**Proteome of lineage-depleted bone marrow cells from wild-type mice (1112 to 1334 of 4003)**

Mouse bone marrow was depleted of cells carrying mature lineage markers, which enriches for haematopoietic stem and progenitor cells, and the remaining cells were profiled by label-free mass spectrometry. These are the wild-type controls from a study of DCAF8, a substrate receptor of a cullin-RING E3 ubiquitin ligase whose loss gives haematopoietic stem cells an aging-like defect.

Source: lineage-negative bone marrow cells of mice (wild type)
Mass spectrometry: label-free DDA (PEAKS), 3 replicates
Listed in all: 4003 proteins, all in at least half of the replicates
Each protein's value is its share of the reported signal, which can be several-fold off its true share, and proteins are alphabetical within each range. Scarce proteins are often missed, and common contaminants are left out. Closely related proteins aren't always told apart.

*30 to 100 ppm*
Abi1, Abl interactor 1
Acaca, Acetyl-CoA carboxylase 1
Acat2, Acetyl-CoA acetyltransferase, cytosolic
Aco1, Cytoplasmic aconitate hydratase
Acp5, Tartrate-resistant acid phosphatase type 5
Acsf2, Medium-chain acyl-CoA ligase ACSF2, mitochondrial
Actr1a, Alpha-centractin
Ak2, Adenylate kinase 2, mitochondrial
Akr1a1, Aldo-keto reductase family 1 member A1
Ankrd13a, Ankyrin repeat domain-containing protein 13A
Ankrd44, Serine/threonine-protein phosphatase 6 regulatory ankyrin repeat subunit B
Anxa11, Annexin A11
Ap3d1, AP-3 complex subunit delta-1
Ap3m1, AP-3 complex subunit mu-1
Aprt, Adenine phosphoribosyltransferase
Aqp1, Aquaporin-1
Aqr, RNA helicase aquarius
Arhgap1, Rho GTPase-activating protein 1
Arhgap4, Rho GTPase activating protein 4 isoform CRA_b
Arl6ip5, PRA1 family protein 3
As3mt, Arsenite methyltransferase
Atp13a1, Endoplasmic reticulum transmembrane helix translocase
Atp5po, ATP synthase peripheral stalk subunit OSCP, mitochondrial
Bag6, Large proline-rich protein BAG6
Baz1a, Bromodomain adjacent to zinc finger domain protein 1A
Bcat2, Branched-chain-amino-acid aminotransferase, mitochondrial
Birc6, Dual E2 ubiquitin-conjugating enzyme/E3 ubiquitin-protein ligase BIRC6
Blvra, Biliverdin reductase A
Bop1, Ribosome biogenesis protein BOP1
Brd4, Bromodomain-containing protein 4
Cbx1, Chromobox protein homolog 1
Cd48, CD48 antigen
Cdk1, Cyclin-dependent kinase 1
Cmpk1, UMP-CMP kinase
Cnot1, CCR4-NOT transcription complex subunit 1
Cnpy2, Protein canopy homolog 2
Colgalt1, Procollagen galactosyltransferase 1
Cox5a, Cytochrome c oxidase subunit 5A, mitochondrial
Cox5b, Cytochrome c oxidase subunit 5B, mitochondrial
Cpne2, Copine-2
Cpt1a, Carnitine O-palmitoyltransferase 1, liver isoform
Creld2, Protein disulfide isomerase Creld2
Crlf3, Cytokine receptor-like factor 3
Csnk2a1, Casein kinase II subunit alpha
Ctcf, Transcriptional repressor CTCF
Ctps1, CTP synthase 1
Cyb5a, Cytochrome b5
Ddx19a, ATP-dependent RNA helicase DDX19A
Ddx39a, ATP-dependent RNA helicase DDX39A
Dhfr, Dihydrofolate reductase
Dhrs4, Dehydrogenase/reductase SDR family member 4
Dnajc9, DnaJ homolog subfamily C member 9
Dnm1l, Dynamin-1-like protein
Dpf2, Zinc finger protein ubi-d4
Dync2h1, Cytoplasmic dynein 2 heavy chain 1
Eif2s1, Eukaryotic translation initiation factor 2 subunit 1
Eif4e, Eukaryotic translation initiation factor 4E
Eml2, Echinoderm microtubule-associated protein-like 2
Ergic1, Endoplasmic reticulum-Golgi intermediate compartment protein 1
Ermp1, Endoplasmic reticulum metallopeptidase 1
Ero1a, ERO1-like protein alpha
Evi2b, Protein EVI2B
Fabp4, Fatty acid-binding protein, adipocyte
FAM120A, Constitutive coactivator of PPAR-gamma-like protein 1
Farsa, Phenylalanine--tRNA ligase alpha subunit
Fip1l1, Pre-mRNA 3'-end-processing factor FIP1
Flot1, Flotillin-1
Fmo5, Flavin-containing monooxygenase 5
Frg1, Protein FRG1
Fxr1, RNA-binding protein FXR1
Fyb1, FYN-binding protein 1
G3bp2, Ras GTPase-activating protein-binding protein 2
Gatad2a, Transcriptional repressor p66 alpha
Gemin5, Gem-associated protein 5
Glipr2, Golgi-associated plant pathogenesis-related protein 1
Gmppb, Mannose-1-phosphate guanylyltransferase catalytic subunit beta
Gorasp2, Golgi reassembly stacking protein 2 isoform CRA_d
Got1, Aspartate aminotransferase, cytoplasmic
Gp9, Platelet glycoprotein IX
Grk2, Beta-adrenergic receptor kinase 1
Gsdmd, Gasdermin-D
Gsto1, Glutathione S-transferase omega-1
Gstp1, Glutathione S-transferase P 1
Gvin1, Interferon-induced very large GTPase 1
H2-D1, H-2 class I histocompatibility antigen, D-B alpha chain
Hck, Tyrosine-protein kinase
Hspa14, Heat shock 70 kDa protein 14
Hspa4l, Heat shock 70 kDa protein 4L
Htra2, Serine protease HTRA2, mitochondrial
Ighe, Immunoglobulin heavy constant epsilon
Ighg2c, Immunoglobulin heavy constant gamma 2C
Itgb2l, Integrin beta-2-like protein
Kif13b, Kinesin family member 13B
Kif4, Chromosome-associated kinesin KIF4
Lcp2, Lymphocyte cytosolic protein 2
Ldhb, L-lactate dehydrogenase B chain
Lipa, Lysosomal acid lipase/cholesteryl ester hydrolase
Lrpap1, Alpha-2-macroglobulin receptor-associated protein
Lrpprc, Leucine-rich PPR motif-containing protein, mitochondrial
Lyar, Cell growth-regulating nucleolar protein
Man2a1, Alpha-mannosidase 2
Mapk1, Mitogen-activated protein kinase 1
Marcks, Myristoylated alanine-rich C-kinase substrate
Memo1, Protein MEMO1
Mical1, [F-actin]-monooxygenase MICAL1
Mrto4, Ribosome assembly factor mrt4
Mtarc2, Mitochondrial amidoxime reducing component 2
Mvp, Major vault protein
Myl6, Myosin light polypeptide 6
Myom2, Myomesin 2
Nadk, NAD kinase
Naglu, Alpha-N-acetylglucosaminidase
Naxd, ATP-dependent (S)-NAD(P)H-hydrate dehydratase
Ncbp1, Nuclear cap-binding protein subunit 1
Ncstn, Nicastrin
Ndufa9, NADH dehydrogenase [ubiquinone] 1 alpha subcomplex subunit 9 mitochondrial
Ndufs4, NADH dehydrogenase [ubiquinone] iron-sulfur protein 4, mitochondrial
Necap2, Adaptin ear-binding coat-associated protein 2
Nedd4, E3 ubiquitin-protein ligase NEDD4
Nmral1, NmrA-like family domain-containing protein 1
Nsf, Vesicle-fusing ATPase
Nt5c2, 5'-nucleotidase cytosolic II isoform CRA_b
Nucks1, Nuclear ubiquitous casein and cyclin-dependent kinase substrate 1
Nup133, Nuclear pore complex protein Nup133
Nup153, Nuclear pore complex protein Nup153
Nup205, MCG21756 isoform CRA_b
Nup214, Nuclear pore complex protein Nup214
Nup50, Nuclear pore complex protein Nup50
Nup62, Nuclear pore glycoprotein p62
Odad2, Outer dynein arm-docking complex subunit 2
Ogt, UDP-N-acetylglucosamine--peptide N-acetylglucosaminyltransferase 110 kDa subunit
Olfm4, Olfactomedin-4
Osbp, Oxysterol-binding protein 1
Osbpl8, Oxysterol-binding protein-related protein 8
Oxsr1, Serine/threonine-protein kinase OSR1
P01843, Ig lambda-1 chain C region
P10404, MLV-related proviral Env polyprotein
Pabpc4, Polyadenylate-binding protein
Pcyox1, Prenylcysteine oxidase 1
Pdcd11, Protein RRP5 homolog
Pes1, Pescadillo homolog
Pgls, 6-phosphogluconolactonase
Phb1, Prohibitin 1
Pld3, 5'-3' exonuclease PLD3
Por, NADPH--cytochrome P450 reductase
Ppat, Amidophosphoribosyltransferase
Ppp1r12a, Protein phosphatase 1 regulatory subunit 12A
Ppp2r1a, Serine/threonine-protein phosphatase 2A 65 kDa regulatory subunit A alpha isoform
Ppp6r1, Serine/threonine-protein phosphatase 6 regulatory subunit 1
Ppp6r3, SAPS domain family member 3 isoform CRA_c
Ppwd1, Peptidylprolyl isomerase domain and WD repeat-containing protein 1
Prmt1, Protein arginine N-methyltransferase 1
Prpf31, U4/U6 small nuclear ribonucleoprotein Prp31
Prpf6, Pre-mRNA-processing factor 6
Psmd14, 26S proteasome non-ATPase regulatory subunit 14
Pspc1, Paraspeckle component 1
Ptpn1, Tyrosine-protein phosphatase non-receptor type 1
Ptpn11, Tyrosine-protein phosphatase non-receptor type 11
Pygb, Glycogen phosphorylase, brain form
Qdpr, Dihydropteridine reductase
Rab14, Ras-related protein Rab-14
Rab1b, Ras-related protein Rab-1B
Rad21, Double-strand-break repair protein rad21 homolog
Rbm42, RNA-binding protein 42
Rfc1, Replication factor C subunit 1
Rnaseh2b, Ribonuclease H2 subunit B
Rpia, Ribose-5-phosphate isomerase
Rps29, Small ribosomal subunit protein uS14
Rrp9, U3 small nucleolar RNA-interacting protein 2
Scamp2, Secretory carrier-associated membrane protein 2
Sdhb, Succinate dehydrogenase [ubiquinone] iron-sulfur subunit, mitochondrial
Sec24c, Sec24-related gene family member C (S. cerevisiae)
Sec63, Translocation protein SEC63 homolog
Seh1l, Nucleoporin SEH1
Selenoh, Selenoprotein H
Septin2, Septin-2
Sfxn1, Sideroflexin-1
Sgpl1, Sphingosine-1-phosphate lyase 1
Sh3bgrl, Adapter Sh3bgrl
Shmt1, Serine hydroxymethyltransferase
Sin3a, Paired amphipathic helix protein Sin3a
Sirt7, NAD-dependent protein deacetylase sirtuin-7
Skic8, Superkiller complex protein 8
Slc14a1, Urea transporter 1
Slc1a5, Amino acid transporter
Slc2a3, Solute carrier family 2, facilitated glucose transporter member 3
Sltm, SAFB-like transcription modulator
Snrpa, U1 small nuclear ribonucleoprotein A
Snx1, Sorting nexin-1
Snx5, Sorting nexin-5
Sri, Sorcin
Srsf10, Serine/arginine-rich splicing factor 10
Srsf11, Serine/arginine-rich-splicing factor 11
Stag2, Cohesin subunit SA-2
Stim1, Stromal interaction molecule 1
Stk26, Serine/threonine-protein kinase 26
Sympk, Symplekin
Tardbp, TAR DNA-binding protein 43
Tbc1d15, TBC1 domain family member 15
Thumpd1, THUMP domain-containing protein 1
Timm44, Mitochondrial import inner membrane translocase subunit TIM44
Tma7, Translation machinery-associated protein 7
Tmsb10, Thymosin beta-10
Tmx1, Thioredoxin-related transmembrane protein 1
Tpd52, Tumor protein D52
Tsfm, Elongation factor Ts, mitochondrial
Uba6, Ubiquitin-like modifier-activating enzyme 6
Ube2d3, Ubiquitin-conjugating enzyme E2 D3
Ube2m, NEDD8-conjugating enzyme Ubc12
Ubqln2, Ubiquilin-2
Ubr4, E3 ubiquitin-protein ligase UBR4
Ubr5, E3 ubiquitin-protein ligase UBR5
Ufl1, E3 UFM1-protein ligase 1
Ugp2, UTP--glucose-1-phosphate uridylyltransferase
Usp24, Ubiquitin carboxyl-terminal hydrolase 24
Wdfy4, WD repeat- and FYVE domain-containing protein 4
Wdr12, Ribosome biogenesis protein WDR12
Wdr43, WD repeat-containing protein 43
Wdr5, WD repeat-containing protein 5
Wdr82, WD repeat-containing protein 82
Xpo1, Exportin-1
Ylpm1, YLP motif-containing protein 1
Zmpste24, CAAX prenyl protease 1 homolog